**Pole2 (DNA polymerase epsilon subunit 2) in Mus musculus**

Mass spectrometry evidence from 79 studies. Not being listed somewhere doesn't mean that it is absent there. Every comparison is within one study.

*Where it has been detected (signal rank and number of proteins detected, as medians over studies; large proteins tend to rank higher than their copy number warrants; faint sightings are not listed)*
- MH22a cells — rank 1900 of 6300 (1 study)
- bone marrow inflammatory monocytes — rank 2200 of 6700 (1 study)
- B cells — rank 2500 of 7500 (1 study)
- retinal progenitor cells — rank 2000 of 4700 (1 study)
- blood progenitor cells — rank 2700 of 8300 (1 study)
- pancreatic cancer organoids — rank 2400 of 5100 (1 study)
- head — rank 2800 of 5800 (1 study)
- spleen — rank 3300 of 7800 (2 studies, 2700 to 3800)
- embryo — rank 2900 of 5700 (1 study)
- anterior presomitic mesoderm — rank 3300 of 7500 (1 study)
- embryonic stem cells — rank 3100 of 6600 (10 studies, middle half 2800 to 3300)
- Th17 cells — rank 3100 of 6000 (1 study)
- CD8+ T cells — rank 3300 of 6900 (7 studies, 2600 to 4200)
- somites — rank 3400 of 7500 (1 study)
- mIMCD-3 cells — rank 2900 of 5100 (2 studies, 2600 to 3200)
- γδT17 cells — rank 3200 of 6100 (1 study)
- gastruloids — rank 2900 of 5000 (1 study)
- fibroblasts — rank 2900 of 4800 (1 study)
- spermatocytes — rank 3500 of 7000 (1 study)
- posterior presomitic mesoderm — rank 3700 of 7400 (1 study)
- activated CD4+ T cells — rank 3000 of 4800 (1 study)
- lymph node T cells — rank 3700 of 7000 (1 study)
- AML cells — rank 3300 of 5600 (1 study)
- CD4+ T cells — rank 3600 of 6600 (4 studies, 3500 to 4500)
- CGR8 cells — rank 3500 of 6000 (1 study)
- hematopoietic progenitor cells — rank 3600 of 6600 (1 study)
- embryonic fibroblasts — rank 4000 of 8000 (4 studies, 2000 to 5200)
- Th2 cells — rank 3800 of 7200 (2 studies, 3600 to 4000)
- Ba/F3 cells — rank 3200 of 4900 (1 study)
- cytotoxic T cells — rank 3800 of 6800 (3 studies, 2900 to 3900)
- T cells — rank 3800 of 6800 (2 studies, 3600 to 4100)
- B16-F10 cells — rank 4000 of 7400 (1 study)
- activated B cells — rank 4200 of 7800 (2 studies, 3300 to 5100)
- MutuDC cells — rank 3900 of 6400 (1 study)
- NIH-3T3 cells — rank 4200 of 6800 (1 study)
- IMG microglial cells — rank 4700 of 8300 (1 study)
- bone marrow — rank 4500 of 7600 (2 studies, 3900 to 5200)
- C2C12 cells — rank 4400 of 7200 (1 study)
- bone marrow-derived macrophages — rank 4400 of 7000 (2 studies, 4000 to 4800)
- Neuro-2a cells — rank 4500 of 7200 (2 studies)
- ML-1 cells — rank 4500 of 7100 (1 study)
- NSC-34 cells — rank 4300 of 6300 (1 study)
- embryo head — rank 4700 of 7400 (1 study)
- N9 microglia — rank 4400 of 6300 (1 study)
- spermatogonia — rank 5000 of 7300 (1 study)
- spinal cord stem cell cultures — rank 5300 of 7700 (1 study)
- MIN6 cells — rank 5800 of 8300 (1 study)

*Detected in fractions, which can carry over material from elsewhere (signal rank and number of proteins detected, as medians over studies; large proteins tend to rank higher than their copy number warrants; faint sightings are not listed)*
- embryonic stem cells, chromatin — rank 2100 of 7900 (1 study)

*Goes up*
- LPS + IL-4 stimulation vs naive — primary B cells from mouse lymph nodes, activated in culture — quantified only in LPS + IL-4 (n=3)
- activated vs naive — primary B cells from mouse lymph nodes — quantified only in Activated control (n=3)
- LPS and IL-4 (24 h) vs naive — CD19+ B cells sorted from lymph nodes of adult C57BL/6 mice — quantified only in LPS + IL-4 (n=3)
- anti-CD40 (40 h) vs naive — B cells purified from lymph nodes of adult C57BL/6 mice — quantified only in CD40 (n=3)
- anti-CD40 + IL-4 (40 h) vs naive — B cells purified from lymph nodes of adult C57BL/6 mice — quantified only in CD40 + IL-4 (n=3)
- anti-IgM (40 h) vs naive — B cells purified from lymph nodes of adult C57BL/6 mice — quantified only in IgM (n=3)
- anti-IgM + anti-CD40 (40 h) vs naive — B cells purified from lymph nodes of adult C57BL/6 mice — quantified only in IgM + CD40 (n=3); this study has 2 more such comparisons
- CD3/CD28 stimulation for 48 h vs not stimulated, Foxk1 knockout — CD8+ T cells from wild-type mice — 5.9-fold (n=4)
- epiblast-like stem cells (72 h) vs 2iL ground state — mouse E14Tg2a embryonic stem cells — 1.5-fold (n=3)

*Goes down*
- Eif4a1 knockout vs wild type — splenic B cells from Cd23-cre mice activated for 24 h on CD40L-expressing feeder cells with IL-4 — 2-fold (n=3)
- rapamycin vs no rapamycin, both with anti-IgM + anti-CD40 + IL-4 — primary B cells from mouse lymph nodes, activated in culture — 6.3-fold (n=3)
- MYCi361 vs untreated, both activated — primary B cells from mouse lymph nodes — 11-fold (n=3)
- TLR9 ligand added vs none, in wild-type B cells stimulated with anti-IgM and anti-CD40 — splenic CD23+ B cells from mice, purified and stimulated in vitro — 1.3-fold (n=4)
- TLR9 ligand added vs none, in Rock1 knockout B cells stimulated with anti-IgM and anti-CD40 — splenic CD23+ B cells from mice, purified and stimulated in vitro — 1.4-fold (n=4)
- midostaurin (100 nM, 24 h) vs untreated — subcellular fractions of mouse Ba/F3 cells expressing FLT3-ITD in the juxtamembrane domain — 3.2-fold (n=3)
- CD3/CD28 activation for 48 h vs non-stimulated, empty vector — primary CD4+ T cells from mice transduced with an empty vector — 1.6-fold (n=4)
- Usp30 knockout vs wild type, IL-2 maintained — in vitro activated cytotoxic T lymphocytes from mouse, maintained in IL-2 — 1.6-fold (n=4)
- Usp30 knockout vs wild type, both restimulated with anti-CD3 for 4.5 h — in vitro activated cytotoxic T lymphocytes from mouse, maintained in IL-2 — 1.7-fold (n=4)
- Usp30 knockout vs wild type, both restimulated with anti-CD3 for 4.5 h plus cycloheximide — in vitro activated cytotoxic T lymphocytes from mouse, maintained in IL-2 — 1.6-fold (n=4)
- 2iL to serum/LIF for 1 day vs 2iL — mouse E14Tg2a embryonic stem cells — quantified only in 2iL ground state (n=3)
- 2iL to serum/LIF for 3 days vs 2iL — mouse E14Tg2a embryonic stem cells — quantified only in 2iL ground state (n=3)
- Ctu1 knockout vs control, both with 50 nM rapamycin — mouse EPP2 pancreatic cancer cells with doxycycline-induced Cas9 — 1.5-fold (n=5)
- 50 nM rapamycin (40 h) vs DMSO in Ctu1 knockout cells — mouse EPP2 pancreatic cancer cells with doxycycline-induced Cas9 — 1.6-fold (n=5)
- 6-AN/Cys@ZIF-8 (24 h) vs untreated — mouse Hepa1-6 hepatoma cells — 2.1-fold (n=4)
- Ndufs4 knockout vs non-targeting control — allograft tumors of mouse melanoma cells grown in C57BL/6 mice — 1.3-fold (n=4)
- CpG vs mock — MutuDC dendritic cell line from mouse — 1.9-fold (n=3)
- zygotene vs leptotene spermatocytes — sorted male germ cells from mouse testis — 3-fold (n=3)
- early pachytene vs zygotene spermatocytes — sorted male germ cells from mouse testis — 2.2-fold (n=3)
- early diplotene vs late pachytene spermatocytes — sorted male germ cells from mouse testis — quantified only in Late pachytene (n=3)
- 4 weeks vs 1 week of age — spleen of C57BL/6J mice — 2.3-fold (n=10)
- fluvastatin pre-treatment vs none, both LPS + IL-4 in normal medium — splenic B cells from adult C57BL/6J mice — 2.5-fold (n=4)

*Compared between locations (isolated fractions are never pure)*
- nucleus vs whole cell input — mouse neural stem cells — 1.7-fold higher (n=4)
- nucleus vs cytosol — mouse neural stem cells — 1.8-fold higher (n=4)